**ELOVL1 – ELOVL fatty acid elongase 1 in Sus scrofa**

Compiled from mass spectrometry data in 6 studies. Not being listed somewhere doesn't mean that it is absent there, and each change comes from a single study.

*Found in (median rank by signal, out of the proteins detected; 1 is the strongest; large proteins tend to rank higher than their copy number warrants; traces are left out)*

- stomach fundus; #160 of 2400 (1 study)
- duodenum; #370 of 3500 (1 study)
- stomach pylorus; #550 of 3000 (1 study)
- proximal colon; #700 of 3500 (1 study)
- ileum; #730 of 3300 (1 study)
- distal colon; #970 of 3200 (1 study)
- jejunum; #1000 of 3500 (1 study)
- pancreas; #2500 of 6500 (2 studies, 1400 to 3700)
- pancreatic ductal organoids; #4600 of 8300 (1 study)
- liver; #3800 of 5600 (1 study)

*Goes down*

- lung biopsies of anaesthetised Yorkshire pigs | endpoint after lavage and harmful ventilation vs before injury | 4.1× (n=2)